== Chromatin proteome of human U2OS cells after 20 min H2O2 versus untreated ==

Wild-type U2OS cells were exposed to hydrogen peroxide for 20 minutes or left untreated, and chromatin-bound proteins were compared by label-free mass spectrometry. At this point, PARP1 signalling has shifted from poly-ADP-ribose towards serine mono-ADP-ribosylation of histones.

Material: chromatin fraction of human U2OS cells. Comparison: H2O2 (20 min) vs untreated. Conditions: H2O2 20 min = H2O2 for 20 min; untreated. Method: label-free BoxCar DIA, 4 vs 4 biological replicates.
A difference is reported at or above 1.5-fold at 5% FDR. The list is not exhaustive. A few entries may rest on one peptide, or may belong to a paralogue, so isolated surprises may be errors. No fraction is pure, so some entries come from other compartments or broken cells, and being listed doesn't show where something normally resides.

Of 4749 proteins compared, 228 were higher and 176 lower in “H2O2 20 min” than in “untreated”.

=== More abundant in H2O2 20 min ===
gene,accession,factor,same direction in
RNF114,Q9Y508,9.6x,4/4
H2BC5/H2BC14,P58876,9.5x,4/4
MT2A/MT1E/MT1G/…,P02795,7.2x,4/4
FBXO22,Q8NEZ5,6.9x,4/4
GOPC,Q9HD26,6.5x,3/3
STS,P08842,6.5x,3/3
USP45,Q70EL2,6x,4/4
SUMO3/SUMO2/SUMO4,P55854,5.7x,4/4
RPS6KA3/RPS6KA1,P51812,5.6x,4/4
CDKN1A,P38936,5.4x,4/4
SWAP70,Q9UH65,4.2x,4/4
NHSL3,Q9P206,4.1x,2/2
PCNA,P12004,4.1x,4/4
FASTK,Q14296,4.1x,2/2
PRDX3,P30048,3.8x,4/4
VAV2,P52735,3.7x,4/4
H3-3A,P84243,3.7x,4/4
GNB1/GNB2/GNB4,P62873,3.7x,4/4
DCP2,Q8IU60,3.4x,4/4
LSM14A,Q8ND56,3.3x,4/4
ELOF1,P60002,3.2x,4/4
UBR2,Q8IWV8,3.2x,2/2
OSBP,P22059,3.1x,4/4
PLS1,Q14651,3.1x,4/4
RNH1,P13489,3.1x,4/4
PLS3,P13797,3x,4/4
TTLL13,A6NNM8,3x,3/3
PEF1,Q9UBV8,3x,4/4
RPS6KA1,Q15418,3x,4/4
PFN2,P35080,3x,4/4
LCP1/PLS3/PLS1,P13796,3x,4/4
PML,P29590,3x,4/4
PPIF,P30405,2.9x,4/4
NABP1,Q96AH0,2.9x,4/4
REXO1,Q8N1G1,2.7x,4/4
PRKAB2,O43741,2.6x,4/4
BRAT1,Q6PJG6,2.6x,4/4
GPX4,P36969,2.6x,4/4
CNOT9,Q92600,2.6x,3/3
AHCYL1,O43865,2.6x,4/4
AMMECR1L,Q6DCA0,2.5x,3/3
MYH14,Q7Z406,2.5x,4/4
GPD2,P43304,2.5x,4/4
NCAM1,P13591,2.5x,4/4
RPL36,Q9Y3U8,2.4x,4/4
FHOD1,Q9Y613,2.4x,3/3
GPX1,P07203,2.4x,4/4
TRIM27,P14373,2.4x,4/4
MYO6,Q9UM54,2.4x,4/4
BCL2L1,Q07817,2.4x,4/4
ACP1,P24666,2.4x,4/4
NME2,P22392,2.3x,4/4
EDC4,Q6P2E9,2.3x,4/4
SACM1L,Q9NTJ5,2.3x,4/4
INTS6,Q9UL03,2.3x,4/4
TRA2B,P62995,2.3x,4/4
TOE1,Q96GM8,2.3x,4/4
EDC3,Q96F86,2.2x,4/4
NME1,P15531,2.2x,4/4
INPP5F,Q9Y2H2,2.2x,3/3
APPL2,Q8NEU8,2.2x,4/4
CTNNA2/CTNNA1,P26232,2.2x,4/4
SFN,P31947,2.2x,4/4
CENPM,Q9NSP4,2.2x,4/4
SRP9,P49458,2.2x,4/4
MYL12B/MYL12A,O14950,2.2x,4/4
KPNA7,A9QM74,2.1x,3/3
CNOT10,Q9H9A5,2.1x,4/4
TRIP6,Q15654,2.1x,4/4
POLB,P06746,2.1x,4/4
PCBP2,Q15366,2.1x,4/4
DDX6,P26196,2.1x,4/4
PPP2R2A,P63151,2.1x,4/4
PLEK2,Q9NYT0,2.1x,4/4
STN1,Q9H668,2.1x,4/4
DNPEP,Q9ULA0,2.1x,4/4
GMPS,P49915,2.1x,4/4
PRKAA1,Q13131,2.1x,4/4
ILF2,Q12905,2.1x,4/4
MIS12,Q9H081,2x,3/3
LIMD1,Q9UGP4,2x,4/4
NOP16,Q9Y3C1,2x,4/4
ATP6V1A,P38606,2x,4/4
SSH1,Q8WYL5,2x,4/4
DDX47,Q9H0S4,2x,4/4
ATP6V1G1,O75348,2x,4/4
INTS6L/INTS6,Q5JSJ4,2x,4/4
ZNF668,Q96K58,2x,4/4
HAT1,O14929,2x,4/4
TRIM49C,P0CI26,2x,4/4
ZBTB11,O95625,2x,4/4
SNAPC4,Q5SXM2,2x,4/4
AUH,Q13825,1.9x,4/4
NOL7,Q9UMY1,1.9x,4/4
ARHGEF12,Q9NZN5,1.9x,4/4
RBM12,Q9NTZ6,1.9x,4/4
FEN1,P39748,1.9x,4/4
CCDC86,Q9H6F5,1.9x,4/4
GSN,P06396,1.9x,4/4
PHLDB1,Q86UU1,1.9x,4/4
HIBADH,P31937,1.9x,4/4
ALDH5A1,P51649,1.9x,4/4
MTHFD2,P13995,1.9x,4/4
TRA2A,Q13595,1.9x,4/4
PPP2R1A,P30153,1.9x,4/4
ACO1,P21399,1.9x,4/4
IWS1,Q96ST2,1.9x,4/4
RPS27A,P62979,1.9x,4/4
MCCC2,Q9HCC0,1.9x,4/4
WDR77,Q9BQA1,1.9x,4/4
CTNNA1,P35221,1.8x,4/4
AKAP8L,Q9ULX6,1.8x,4/4
INTS9,Q9NV88,1.8x,4/4
ATP6V1B2,P21281,1.8x,4/4
PLEC,Q15149,1.8x,4/4
INTS1,Q8N201,1.8x,4/4
H1-0,P07305,1.8x,4/4
MED20,Q9H944,1.8x,4/4
MYO3B,Q8WXR4,1.8x,4/4
ADGRB1,O14514,1.8x,4/4
INTS2,Q9H0H0,1.8x,4/4
PTBP1,P26599,1.8x,4/4
MYL6,P60660,1.8x,4/4
SNRPA,P09012,1.8x,4/4
GPHN,Q9NQX3,1.7x,4/4
INTS4,Q96HW7,1.7x,4/4
PPP2R5D,Q14738,1.7x,4/4
ZNF496,Q96IT1,1.7x,4/4
SRSF10,O75494,1.7x,4/4
YWHAB,P31946,1.7x,4/4
CAPZB,P47756,1.7x,4/4
CHD1L,Q86WJ1,1.7x,4/4
OSBPL11,Q9BXB4,1.7x,4/4
HSD17B11,Q8NBQ5,1.7x,4/4
INTS5,Q6P9B9,1.7x,4/4
INTS8,Q75QN2,1.7x,4/4
RIOX1,Q9H6W3,1.7x,4/4
SCAF1,Q9H7N4,1.7x,4/4
EME1,Q96AY2,1.7x,4/4
POLR2H,P52434,1.7x,4/4
MYL9,P24844,1.7x,4/4
MYH10/MYH11,P35580,1.7x,4/4
ARPC4,P59998,1.7x,4/4
ZNF445/ZNF92,P59923,1.7x,4/4
PRKAG1,P54619,1.7x,4/4
MYH9,P35579,1.7x,4/4
POLR2B,P30876,1.7x,4/4
POLR2C,P19387,1.7x,4/4
TNKS1BP1,Q9C0C2,1.7x,4/4
SUPT6H,Q7KZ85,1.7x,4/4
KCTD1,Q719H9,1.7x,4/4
TK1,P04183,1.6x,4/4
FHL3,Q13643,1.6x,4/4
CLK2,P49760,1.6x,4/4
RTRAF,Q9Y224,1.6x,4/4
PCBP4/PCBP1/PCBP2,P57723,1.6x,4/4
PTBP3/PTBP1,O95758,1.6x,4/4
POLR2G,P62487,1.6x,4/4
POLR2I,P36954,1.6x,4/4
SEC16A,O15027,1.6x,4/4
LIG1,P18858,1.6x,4/4
TOPORS,Q9NS56,1.6x,4/4
CNOT3,O75175,1.6x,4/4
RAD18,Q9NS91,1.6x,4/4
OSGEP,Q9NPF4,1.6x,4/4
POLR2A,P24928,1.6x,4/4
GIPC1,O14908,1.6x,4/4
INTS11,Q5TA45,1.6x,4/4
NUDT16L1,Q9BRJ7,1.6x,4/4
HJURP,Q8NCD3,1.6x,4/4
POLR2J,P52435,1.6x,4/4
SRSF9,Q13242,1.6x,4/4
OSBPL10,Q9BXB5,1.6x,4/4
HSPH1,Q92598,1.6x,4/4
LRRFIP2,Q9Y608,1.6x,4/4
PSMB7,Q99436,1.6x,4/4
INTS15,Q96N11,1.6x,4/4
BAG4,O95429,1.6x,4/4
MSH3,P20585,1.6x,4/4
TRIM38,O00635,1.6x,4/4
INTS7,Q9NVH2,1.6x,4/4
YWHAH,Q04917,1.6x,4/4
PSMA4,P25789,1.6x,4/4
MYO1B,O43795,1.6x,4/4
PIAS1/PIAS2,O75925,1.6x,4/4
H1-4/H1-2,P10412,1.6x,4/4
SSB,P05455,1.6x,4/4
UBA1,P22314,1.6x,4/4
OLA1,Q9NTK5,1.6x,4/4
MYO1C,O00159,1.6x,4/4
YTHDC1,Q96MU7,1.6x,4/4
KRT8,P05787,1.6x,4/4
PDCD6IP,Q8WUM4,1.6x,4/4
BAG6,P46379,1.5x,4/4
SP100/SP140L,P23497,1.5x,4/4
DUSP11,O75319,1.5x,4/4
LRCH1,Q9Y2L9,1.5x,4/4
UBLCP1,Q8WVY7,1.5x,4/4
CAPZA1,P52907,1.5x,4/4
PSMB6,P28072,1.5x,4/4
SUPT4H1,P63272,1.5x,4/4
EPAS1,Q99814,1.5x,4/4
CDCA8,Q53HL2,1.5x,4/4
KRT18,P05783,1.5x,4/4
PSMA2,P25787,1.5x,4/4
ZFYVE26,Q68DK2,1.5x,4/4
PLCL2,Q9UPR0,1.5x,4/4
SF3B4,Q15427,1.5x,4/4
ABT1,Q9ULW3,1.5x,4/4
LSM14B,Q9BX40,1.5x,4/4
HIBCH,Q6NVY1,1.5x,4/4
FLOT1,O75955,1.5x,4/4
RECQL5,O94762,1.5x,4/4
PCBP1/PCBP2,Q15365,1.5x,4/4
TMX4,Q9H1E5,1.5x,4/4
PARP2,Q9UGN5,1.5x,4/4
FLII,Q13045,1.5x,4/4
YWHAZ,P63104,1.5x,4/4
LUZP1,Q86V48,1.5x,4/4
CAPZA2/CAPZA1,P47755,1.5x,4/4
SRSF7,Q16629,1.5x,4/4
KPNA2,P52292,1.5x,4/4
APOBEC3B,Q9UH17,1.5x,4/4
INTS3,Q68E01,1.5x,4/4

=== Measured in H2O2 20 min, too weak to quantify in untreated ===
gene,accession,replicates detected
FBXO3,Q9UK99,4/4
BTBD9,Q96Q07,4/4
CDK6,Q00534,4/4
COTL1,Q14019,4/4

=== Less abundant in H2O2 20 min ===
gene,protein id,factor,same direction in
NIBAN2,Q96TA1,8.7x,4/4
NUDT8,Q8WV74,5.4x,3/3
RPTOR,Q8N122,4.3x,3/3
MAN1B1,Q9UKM7,4x,4/4
L1CAM,P32004,3.6x,3/3
ZC3HC1,Q86WB0,3.5x,2/2
DOT1L,Q8TEK3,3.5x,4/4
ARIH1,Q9Y4X5,3.4x,3/3
CLN6,Q9NWW5,3.4x,3/3
ALDH18A1,P54886,3.3x,4/4
WASH3P/WASH2P,C4AMC7,3.2x,3/3
PITPNB,P48739,3.2x,3/3
GOLGA4,Q13439,3.2x,4/4
SAMD4A,Q9UPU9,3.1x,2/2
CARMIL1,Q5VZK9,3x,3/3
EIF2B3,Q9NR50,3x,4/4
REPS1,Q96D71,2.8x,4/4
SDC4,P31431,2.8x,4/4
ADPRS,Q9NX46,2.8x,4/4
KDM6B,O15054,2.7x,3/3
PPP3CC/PPP3CA,P48454,2.5x,4/4
FADS1,O60427,2.5x,3/3
PIP4P1,Q86T03,2.5x,4/4
ST3GAL1,Q11201,2.4x,3/3
PRDX4,Q13162,2.4x,4/4
PRKAR1A,P10644,2.4x,3/3
MAN2A2/MAN2A1,P49641,2.4x,3/3
PMPCB,O75439,2.3x,4/4
GFER,P55789,2.3x,3/3
HDAC6,Q9UBN7,2.3x,4/4
RALBP1,Q15311,2.3x,4/4
ZBED4,O75132,2.3x,4/4
MTOR,P42345,2.3x,4/4
RPRD2,Q5VT52,2.3x,4/4
MTMR12,Q9C0I1,2.2x,3/3
PMPCA,Q10713,2.2x,4/4
FBXO45,P0C2W1,2.2x,3/3
BRD2,P25440,2.2x,4/4
RPRD1B,Q9NQG5,2.1x,4/4
USP48,Q86UV5,2.1x,4/4
PDZD8,Q8NEN9,2.1x,4/4
POLR3B,Q9NW08,2.1x,4/4
MAN1A2,O60476,2.1x,4/4
FAM20B,O75063,2.1x,4/4
SP1,P08047,2.1x,4/4
CNNM3,Q8NE01,2.1x,4/4
EPS15L1,Q9UBC2,2.1x,4/4
RASAL2,Q9UJF2,2.1x,4/4
MRPL20,Q9BYC9,2.1x,4/4
MCM7,P33993,2x,4/4
MGAT1,P26572,2x,4/4
ZNF330,Q9Y3S2,2x,3/3
ITSN1,Q15811,2x,4/4
AGFG1,P52594,2x,4/4
GOLIM4,O00461,2x,4/4
PDK1/PDK2,Q15118,2x,4/4
ACACA,Q13085,2x,4/4
FKBP15,Q5T1M5,2x,4/4
LUC7L2,Q9Y383,2x,4/4
RANBP10,Q6VN20,2x,3/3
NFIX,Q14938,2x,4/4
BCAT2,O15382,2x,4/4
C8orf82,Q6P1X6,2x,4/4
CNEP1R1,Q8N9A8,1.9x,3/3
GOLGB1,Q14789,1.9x,4/4
CEP131,Q9UPN4,1.9x,4/4
LCLAT1,Q6UWP7,1.9x,4/4
MBD3,O95983,1.9x,4/4
ITSN2,Q9NZM3,1.9x,4/4
SDC1,P18827,1.9x,4/4
PEX14,O75381,1.9x,4/4
ZCCHC8,Q6NZY4,1.9x,4/4
POLR3K,Q9Y2Y1,1.9x,2/2
FOXK1,P85037,1.9x,4/4
MED26,O95402,1.9x,4/4
TJAP1,Q5JTD0,1.9x,4/4
OLFML3,Q9NRN5,1.9x,3/3
ANKRD20A4P/ANKRD20A2P/ANKRD20A1/…,Q4UJ75,1.9x,4/4
MCM6,Q14566,1.9x,4/4
PIK3R4,Q99570,1.9x,4/4
NUMBL,Q9Y6R0,1.9x,4/4
MRPL28,Q13084,1.9x,4/4
PTPN1,P18031,1.9x,4/4
MCM4,P33991,1.8x,4/4
HAPLN1,P10915,1.8x,3/3
GIGYF2,Q6Y7W6,1.8x,4/4
COP1,Q8NHY2,1.8x,4/4
JARID2,Q92833,1.8x,4/4
ZNF24,P17028,1.8x,4/4
EIPR1,Q53HC9,1.8x,4/4
USP6NL,Q92738,1.8x,4/4
PTPMT1,Q8WUK0,1.8x,4/4
POLR3E,Q9NVU0,1.8x,4/4
PRDX2/PRDX1,P32119,1.8x,4/4
APP,P05067,1.8x,4/4
TNS1,Q9HBL0,1.8x,4/4
CHD8/CHD7,Q9HCK8,1.8x,4/4
ISCA2,Q86U28,1.8x,4/4
SNAPIN,O95295,1.8x,4/4
JADE3,Q92613,1.8x,4/4
MCM2,P49736,1.8x,4/4
DMAC2,Q9NW81,1.8x,4/4
MAD1L1,Q9Y6D9,1.7x,4/4
PRCC,Q92733,1.7x,4/4
TARS2,Q9BW92,1.7x,4/4
TAF4,O00268,1.7x,4/4
COL3A1,P02461,1.7x,4/4
RPAP3,Q9H6T3,1.7x,4/4
FUT8,Q9BYC5,1.7x,4/4
VEZF1,Q14119,1.7x,4/4
CAD,P27708,1.7x,4/4
SMARCD3/SMARCD1,Q6STE5,1.7x,4/4
GALNT2,Q10471,1.7x,4/4
PCM1,Q15154,1.7x,4/4
MCM5,P33992,1.7x,4/4
EPS15,P42566,1.7x,4/4
PHF20,Q9BVI0,1.7x,4/4
RPRD1A,Q96P16,1.6x,4/4
ELP1,O95163,1.6x,4/4
KIDINS220,Q9ULH0,1.6x,4/4
TNC,P24821,1.6x,4/4
KAT5,Q92993,1.6x,4/4
BCKDHA,P12694,1.6x,4/4
TSPY2/TSPY3/TSPY4/…,A6NKD2,1.6x,4/4
GSTO1,P78417,1.6x,4/4
SS18,Q15532,1.6x,4/4
KDM6A,O15550,1.6x,4/4
PCIF1,Q9H4Z3,1.6x,4/4
MAN2A1,Q16706,1.6x,4/4
ACOT2/ACOT1,P49753,1.6x,4/4
NUMB,P49757,1.6x,4/4
TRAF6,Q9Y4K3,1.6x,3/3
BEND3,Q5T5X7,1.6x,4/4
SEC24D,O94855,1.6x,4/4
MAP1B,P46821,1.6x,4/4
AXL,P30530,1.6x,4/4
HK2,P52789,1.6x,4/4
TRIP4,Q15650,1.6x,4/4
ZNF618,Q5T7W0,1.6x,4/4
MCM3,P25205,1.6x,4/4
ZMYND8,Q9ULU4,1.6x,4/4
ZNF592,Q92610,1.6x,4/4
AIMP1,Q12904,1.6x,4/4
ZNF550,Q7Z398,1.6x,3/3
PRDX1/PRDX4,Q06830,1.6x,4/4
CACTIN,Q8WUQ7,1.6x,4/4
POLR1H,Q9P1U0,1.6x,4/4
EPRS1,P07814,1.6x,4/4
ZBTB2,Q8N680,1.6x,4/4
WDR59,Q6PJI9,1.6x,4/4
TPP2,P29144,1.6x,4/4
KDM4A,O75164,1.5x,4/4
AP1G1,O43747,1.5x,4/4
TACC1,O75410,1.5x,4/4
SP3,Q02447,1.5x,4/4
LARS1,Q9P2J5,1.5x,4/4
PTPRG,P23470,1.5x,4/4
SEC24B,O95487,1.5x,4/4
RMND1,Q9NWS8,1.5x,4/4
RBM26,Q5T8P6,1.5x,4/4
RRAGC,Q9HB90,1.5x,4/4
SORBS3,O60504,1.5x,4/4
CSPG4,Q6UVK1,1.5x,4/4
COL1A1,P02452,1.5x,4/4
FECH,P22830,1.5x,4/4

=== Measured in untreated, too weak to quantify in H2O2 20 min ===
gene name,accession,replicates detected
ALDH3B1/ALDH3A2,P43353,4/4
SEPTIN4/SEPTIN7,O43236,4/4
ACTR3C/ACTR3B,Q9C0K3,4/4
NRBP1,Q9UHY1,4/4
IRF2,P14316,4/4
DIAPH2,O60879,4/4
TP53,P04637,4/4
SELENOS,Q9BQE4,4/4
ZFP36L1,Q07352,4/4
GADD45GIP1,Q8TAE8,4/4
BACC1,Q8IXM2,4/4

RNF114, a ubiquitin ligase recruited through mono-ADP-ribose, shows the largest increase, alongside PCNA, histone H3.3, SUMO2/3 and metallothioneins. Golgi proteins such as GOPC rise while golgins A4 and B1 fall, so part of the change may reflect altered co-sedimentation of membranes with chromatin rather than true chromatin binding.